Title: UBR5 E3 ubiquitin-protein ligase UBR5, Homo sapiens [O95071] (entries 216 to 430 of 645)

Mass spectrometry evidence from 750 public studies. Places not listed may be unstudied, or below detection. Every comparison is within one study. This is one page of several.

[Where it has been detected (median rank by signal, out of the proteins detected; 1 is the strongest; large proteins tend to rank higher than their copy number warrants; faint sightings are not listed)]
• SW480 and SW620 cells [rank 1700 of 3700 (1 study)]
• MDA-MB-231 cells [rank 2100 of 5600 (25 studies, middle half 1500 to 2500)]
• Caco-2 cells [rank 2200 of 6000 (4 studies, 820 to 2500)]
• ventricular zone [rank 1400 of 2600 (1 study)]
• VCaP cells [rank 2200 of 6300 (2 studies, 1500 to 2900)]
• Ewing sarcoma cells [rank 2400 of 7300 (1 study)]
• HSC-6 cells [rank 1600 of 3200 (1 study)]
• QBI-293 cells [rank 2300 of 7000 (1 study)]
• THP-1 cells (Homo sapiens with Semliki Forest virus) [rank 2000 of 4900 (1 study)]
• ERα-CALUX cells [rank 1900 of 4700 (1 study)]
• iPSC-derived cardiac cells [rank 2300 of 6800 (1 study)]
• MIA PaCa-2 cells [rank 2200 of 6100 (8 studies, middle half 1100 to 2600)]
• prostate cancer cells [rank 2600 of 8400 (2 studies, 2200 to 2900)]
• hCMEC/D3 cells [rank 2100 of 5500 (2 studies, 2000 to 2200)]
• bladder cancer cell lines [rank 2000 of 4900 (1 study)]
• WM239A cells [rank 2400 of 7200 (1 study)]
• MM.1S cells [rank 2200 of 5900 (7 studies, 290 to 3400)]
• enteroids [rank 2200 of 6300 (1 study)]
• PSN1 cells [rank 2700 of 8900 (1 study)]
• PNT1A cells [rank 2100 of 5300 (1 study)]
• 92-1 cells [rank 1500 of 2900 (1 study)]
• SH-SY5Y cells [rank 2500 of 7500 (11 studies, middle half 1500 to 3200)]
• lung [rank 2800 of 9800 (2 studies, 1600 to 4100)]
• glioma stem cells [rank 2400 of 7000 (3 studies, 1700 to 2900)]
• KCNR cells [rank 2700 of 8700 (1 study)]
• colorectal adenoma [rank 2100 of 5200 (2 studies, 1400 to 2800)]
• HUVEC-CS cells [rank 2200 of 5900 (1 study)]
• P12-ICHIKAWA cells [rank 1700 of 3300 (1 study)]
• mammary epithelial and breast cancer cell lines [rank 1900 of 4300 (1 study)]
• tumor [rank 2300 of 6200 (1 study)]
• THP-1 cells [rank 2200 of 5900 (12 studies, middle half 1800 to 3000)]
• HFFF2 cells [rank 2400 of 6700 (1 study)]
• JSQ-3 cells [rank 1700 of 3300 (1 study)]
• NT2-D1 cells [rank 2000 of 4800 (1 study)]
• HFFF-TERT fibroblasts (Homo sapiens with human cytomegalovirus) [rank 2200 of 5800 (1 study)]
• PC-3 cells [rank 2300 of 5800 (10 studies, middle half 1700 to 2500)]
• MOLM-13 cells [rank 2100 of 4800 (4 studies, 1100 to 3100)]
• cancer-associated fibroblasts [rank 2400 of 6700 (2 studies, 1200 to 3700)]
• HEK293T cells [rank 2200 of 5700 (37 studies, middle half 1300 to 2800)]
• liver sinusoidal endothelial cells [rank 2500 of 6800 (1 study)]
• organotypic epidermis [rank 2400 of 6700 (1 study)]
• SW1990 cells [rank 2500 of 7000 (1 study)]
• Huh1 cells [rank 2300 of 5900 (2 studies, 760 to 3800)]
• medulloblastoma [rank 2600 of 7700 (2 studies, 2500 to 2700)]
• iPSC-derived cardiomyocyte differentiation culture [rank 2000 of 4400 (1 study)]
• SUM159PT cells [rank 2300 of 5600 (5 studies, 630 to 3700)]
• brain organoids (Homo sapiens with Oropouche virus) [rank 2200 of 5200 (1 study)]
• synovial membrane [rank 2500 of 7000 (1 study)]
• metastatic pancreatic ductal adenocarcinoma tumor [rank 2500 of 7000 (1 study)]
• SK-N-BE(2) cells [rank 2400 of 6600 (2 studies, 1700 to 3200)]
• Hs 578T cells [rank 2300 of 5600 (2 studies, 1100 to 3400)]
• pericytes [rank 2400 of 6500 (1 study)]
• medulloblastoma tumor [rank 2800 of 8300 (1 study)]
• breast tumor [rank 2100 of 4700 (4 studies, 1100 to 3100)]
• prostate tumor orthograft (Homo sapiens with Mus musculus) [rank 1700 of 3000 (1 study)]
• UPMD2 cells [rank 1700 of 3200 (1 study)]
• hepatic progenitor cells [rank 1800 of 3400 (1 study)]
• retinal pigment epithelium [rank 2600 of 7100 (1 study)]
• HFF-1 cells (Homo sapiens with Human betaherpesvirus 5) [rank 2200 of 5100 (1 study)]
• cortical plate [rank 1600 of 2600 (1 study)]
• OPM-2 cells [rank 2800 of 8100 (1 study)]
• HPB-ALL cells [rank 1800 of 3200 (1 study)]
• A549 cells (Homo sapiens with Severe acute respiratory syndrome coronavirus 2) [rank 2400 of 6000 (2 studies, 2300 to 2500)]
• KM12 cells [rank 2300 of 5500 (2 studies, 2200 to 2400)]
• kidney organoids [rank 1800 of 3500 (1 study)]
• colon organoids [rank 2300 of 5400 (2 studies, 960 to 3600)]
• Caco-2 cells (Homo sapiens with Severe acute respiratory syndrome coronavirus 2) [rank 2300 of 5200 (3 studies, 2100 to 2700)]
• HK-2 cells (Homo sapiens with Severe acute respiratory syndrome coronavirus 2) [rank 2100 of 4300 (1 study)]
• SW620 cells [rank 2600 of 6700 (4 studies, 2000 to 3600)]
• hESC-derived organoids [rank 2700 of 7200 (1 study)]
• ChiPS4 cells [rank 2000 of 3900 (1 study)]
• MV4-11 cells [rank 2600 of 6700 (5 studies, 1600 to 3800)]
• pancreatic neuroendocrine neoplasm [rank 2700 of 7000 (1 study)]
• pericytes (Homo sapiens with Human immunodeficiency virus 1 with Severe acute respiratory syndrome coronavirus 2) [rank 2600 of 6500 (1 study)]
• aortic endothelial cells [rank 3000 of 8600 (1 study)]
• pericytes (Homo sapiens with Severe acute respiratory syndrome coronavirus 2) [rank 2600 of 6500 (1 study)]
• WaGa cells (Homo sapiens with Merkel cell polyomavirus) [rank 2100 of 4200 (1 study)]
• SK-OV-3 cells [rank 2200 of 4800 (1 study)]
• brain endothelial cells [rank 3000 of 8500 (1 study)]
• iPSC-derived cardiomyocytes [rank 3000 of 8600 (2 studies, 2500 to 3500)]
• DKFZ-BT40 cells [rank 2500 of 5600 (1 study)]
• Merkel cell carcinoma xenograft tumor (Homo sapiens with Mus musculus) [rank 3400 of 11000 (1 study)]
• DLD-1 cells [rank 2700 of 6600 (5 studies, 2000 to 4100)]
• astrocytes (Homo sapiens with Human immunodeficiency virus 1 with Severe acute respiratory syndrome coronavirus 2) [rank 2400 of 5600 (1 study)]
• A431/CCKBR cells [rank 2000 of 3500 (1 study)]
• HPAF-II cells [rank 2300 of 4900 (1 study)]
• peripheral blood mononuclear cells [rank 2600 of 5900 (3 studies, 420 to 3900)]
• pancreatic duct-like organoids [rank 2300 of 5000 (2 studies, 1600 to 3100)]
• iPSC-derived macrophages [rank 3200 of 9100 (1 study)]
• U-87 MG cells [rank 3000 of 7900 (2 studies, 2200 to 3800)]
• SKOV3-IP1 cells [rank 2700 of 6300 (1 study)]
• intestinal epithelial cell monolayers [rank 2500 of 5500 (1 study)]
• Huh7 cells [rank 2900 of 7400 (9 studies, middle half 2000 to 3300)]
• keratinocytes [rank 2400 of 4900 (1 study)]
• BxPC-3 cells [rank 2000 of 3400 (2 studies, 1900 to 2000)]
• HMy2.C1R cells [rank 3000 of 7700 (1 study)]
• RCC4 cells [rank 2700 of 6300 (1 study)]
• acute myeloid leukemia cells [rank 2200 of 4300 (1 study)]
• glioblastoma cells [rank 3200 of 8700 (2 studies, 780 to 5600)]
• OCI cells [rank 1800 of 2900 (1 study)]
• HepG2 cells [rank 2900 of 7000 (16 studies, middle half 2400 to 3900)]
• T-REx-293 cells [rank 2900 of 7100 (2 studies, 1900 to 3900)]
• melanoma [rank 2900 of 7400 (2 studies, 1500 to 4400)]
• iPSC-derived microglia [rank 2800 of 6700 (2 studies, 2700 to 2900)]
• astrocytes (Homo sapiens with Severe acute respiratory syndrome coronavirus 2) [rank 2600 of 5600 (1 study)]
• peripheral blood AML blasts [rank 2600 of 5500 (1 study)]
• DKFZ-BT66 cells [rank 2600 of 5700 (1 study)]
• MKL-1 cells (Homo sapiens with Merkel cell polyomavirus) [rank 2200 of 3900 (1 study)]
• A2780 cells [rank 3000 of 7300 (3 studies, 2500 to 3300)]
• articular chondrocytes [rank 3000 of 7200 (1 study)]
• MNT-1 cells [rank 2700 of 5800 (2 studies, 2000 to 3400)]
• imBMEP-A cells [rank 2100 of 3500 (1 study)]
• SW480 cells [rank 2900 of 6900 (7 studies, 700 to 3900)]
• PEER cells [rank 2100 of 3400 (1 study)]
• SUP-T1 cells [rank 2000 of 3100 (1 study)]
• AMO-1 cells [rank 2200 of 3900 (2 studies, 1500 to 2900)]
• peripheral blood leukemia cells [rank 2700 of 5600 (3 studies, 2500 to 2700)]
• HMC3 cells [rank 3200 of 8100 (2 studies)]
• dermal fibroblasts [rank 2700 of 5700 (2 studies, 480 to 4900)]
• SF188 cells [rank 1900 of 2800 (1 study)]
• skin tumor [rank 2900 of 6500 (1 study)]
• trophoblast stem cells [rank 2600 of 5200 (2 studies, 2100 to 3100)]
• OMM2.3 cells [rank 2100 of 3300 (1 study)]
• HT-29 cells [rank 3100 of 7500 (5 studies, 1200 to 3400)]
• CD4+ T cells [rank 3200 of 7700 (2 studies, 2900 to 3400)]
• astrocytes [rank 2700 of 5600 (1 study)]
• pancreatic cancer cells [rank 2800 of 6300 (3 studies, 2400 to 3000)]
• LM3 cells [rank 2600 of 5300 (1 study)]
• naive T cells [rank 2700 of 5400 (1 study)]
• HUVEC [rank 3100 of 7500 (4 studies, 2500 to 4600)]
• iPSC-derived retinal pigment epithelium [rank 3100 of 7600 (1 study)]
• CD8+ CAR-T cells [rank 2900 of 6400 (1 study)]
• CHME3 cells [rank 2200 of 3800 (1 study)]
• BJ-5ta cells [rank 2900 of 6400 (1 study)]
• iPSC-derived neurons [rank 3200 of 7500 (4 studies, 2600 to 4900)]
• HD-MB03 cells [rank 2400 of 4300 (2 studies, 1400 to 3400)]
• SQ20B cells [rank 2100 of 3200 (1 study)]
• HPNE cells [rank 2600 of 4900 (1 study)]
• KM12SM cells [rank 3000 of 6700 (1 study)]
• hepatocyte-like cells [rank 2100 of 3300 (1 study)]
• MFM223 and MDA-MB-231 cells [rank 3100 of 6900 (1 study)]
• MelJuSo cells [rank 3000 of 6700 (1 study)]
• cerebral organoids [rank 2800 of 5700 (8 studies, middle half 2200 to 3300)]
• OVCAR-3 cells [rank 3500 of 8700 (2 studies, 2800 to 4100)]
• lung endothelial cells [rank 3500 of 8500 (1 study)]
• HSMM-C3 cells [rank 2400 of 4100 (1 study)]
• UPMM2 cells [rank 2000 of 3000 (1 study)]
• differentiated neural progenitor cells [rank 2900 of 5900 (1 study)]
• kidney endothelial cells [rank 3500 of 8500 (1 study)]
• H441 cells [rank 3300 of 7700 (2 studies, 3200 to 3400)]
• Calu-3 cells [rank 3300 of 7400 (2 studies, 2000 to 4500)]
• HEK293T cells (Homo sapiens with Severe acute respiratory syndrome coronavirus 2) [rank 2700 of 5200 (1 study)]
• esophagus [rank 2900 of 5900 (2 studies, 2700 to 3100)]
• urothelial tumoroids [rank 2400 of 3800 (1 study)]
• BT40 cells [rank 2600 of 4600 (1 study)]
• neural stem cells [rank 3500 of 8400 (2 studies, 2900 to 4100)]
• VL-17A cells [rank 3000 of 6100 (1 study)]
• KARPAS-45 cells [rank 2200 of 3400 (1 study)]
• pancreatic stellate cells [rank 2500 of 4200 (1 study)]
• NCI-H1650 cells [rank 2200 of 3300 (1 study)]
• memory T cells [rank 2800 of 5500 (1 study)]
• bone marrow stromal stem cells [rank 2300 of 3700 (1 study)]
• BE(2)-C cells [rank 3300 of 7400 (1 study)]
• iPSC-derived astrocytes (Homo sapiens with JC polyomavirus) [rank 3400 of 7600 (1 study)]
• blastocyst [rank 2900 of 5800 (1 study)]
• DAOY cells [rank 3000 of 5900 (2 studies, 2900 to 3100)]
• T cells [rank 2600 of 4400 (5 studies, 1500 to 3200)]
• N/TERT keratinocytes [rank 2700 of 4700 (1 study)]
• iPSC-derived myoblasts [rank 3000 of 5700 (1 study)]
• lung adenocarcinoma cells [rank 3300 of 7100 (2 studies, 1000 to 5600)]
• blood outgrowth endothelial cells [rank 3600 of 8300 (1 study)]
• HCT-15 cells [rank 2900 of 5400 (1 study)]
• LPS141 cells [rank 3200 of 6600 (1 study)]
• skin fibroblasts [rank 3000 of 5700 (3 studies, 1500 to 5600)]
• iPSC-derived endothelial cells [rank 3200 of 6700 (1 study)]
• pancreas [rank 3100 of 6200 (3 studies, 2800 to 3800)]
• PeTa cells [rank 2400 of 3700 (1 study)]
• liver endothelial cells [rank 3600 of 8400 (1 study)]
• OV81.2 cells [rank 3300 of 7200 (1 study)]
• cardiac endothelial cells [rank 3600 of 8400 (1 study)]
• Flp-In T-REx 293 cells [rank 3600 of 8300 (1 study)]
• SCC61 cells [rank 2300 of 3300 (1 study)]
• iPSC-derived podocytes [rank 2300 of 3400 (1 study)]
• pluripotent stem cells [rank 3000 of 5600 (1 study)]
• endothelial colony forming cells [rank 3700 of 8300 (1 study)]
• induced hepatocytes [rank 3100 of 5900 (1 study)]
• neural progenitor cells [rank 3400 of 7300 (3 studies, 2700 to 3600)]
• EA.hy926 cells [rank 3600 of 7900 (2 studies, 3200 to 4000)]
• HFF-1 cells [rank 3400 of 7200 (2 studies, 2300 to 4600)]
• hepatic stellate cells [rank 3200 of 6400 (1 study)]
• stem cell-derived islets [rank 2800 of 4700 (1 study)]
• AC16 cells [rank 3300 of 6500 (2 studies, 2800 to 3800)]
• AML cells [rank 3100 of 5800 (4 studies, 430 to 3600)]
• lung tumor [rank 3400 of 6800 (2 studies, 2300 to 4400)]
• ES-2 cells [rank 2900 of 4800 (1 study)]
• DU145 cells [rank 3300 of 6200 (2 studies, 2800 to 3700)]
• RD cells [rank 3600 of 7700 (2 studies, 3500 to 3700)]
• A549-ACE2 cells (Homo sapiens with Severe acute respiratory syndrome-related coronavirus) [rank 3100 of 5700 (1 study)]
• diffuse intrinsic pontine glioma cells [rank 2600 of 3800 (1 study)]
• brain microvascular endothelial cells [rank 3100 of 5300 (3 studies, 2400 to 3400)]
• LOUCY cells [rank 2500 of 3600 (1 study)]
• H4 cells [rank 3000 of 5100 (1 study)]
• ovarian tumor [rank 3800 of 8100 (2 studies, 2500 to 5100)]
• cortical organoids [rank 3100 of 5400 (2 studies, 2800 to 3400)]
• A375R cells [rank 3200 of 5600 (1 study)]
• KM12C cells [rank 3500 of 6800 (1 study)]
• CD4+CCR6+ T cells [rank 3000 of 5000 (1 study)]
• IGROV1 cells [rank 3100 of 5200 (1 study)]
• H1299 cells [rank 3700 of 7500 (2 studies, 2500 to 4900)]
• HEL cells [rank 3200 of 5500 (1 study)]
• HEK293A cells [rank 2900 of 4400 (1 study)]
• pancreatic tumor [rank 4000 of 8200 (2 studies, 3400 to 4600)]
• NCI-H292 cells [rank 3400 of 6000 (1 study)]
• LX-2 cells [rank 3800 of 7300 (2 studies)]
• prefrontal cortex [rank 4100 of 8500 (1 study)]